TG 18:1_26:1

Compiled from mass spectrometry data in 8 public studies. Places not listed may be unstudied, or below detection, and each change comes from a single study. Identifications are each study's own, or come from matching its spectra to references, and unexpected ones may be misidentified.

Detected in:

blood plasma (Homo sapiens); 3 studies
blood serum (Homo sapiens); 1 study
MCF-7 cells (Homo sapiens); 1 study
T-47D cells (Homo sapiens); 1 study
A549 cells (Homo sapiens); 1 study
liver (Mus musculus); 1 study

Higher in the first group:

TLR4 ligand (48 h) vs no ligand, both preloaded with acetylated LDL, in bone marrow-derived macrophages from male C57BL/6J mice: quantified only in TLR4 + AcLDL (n=4)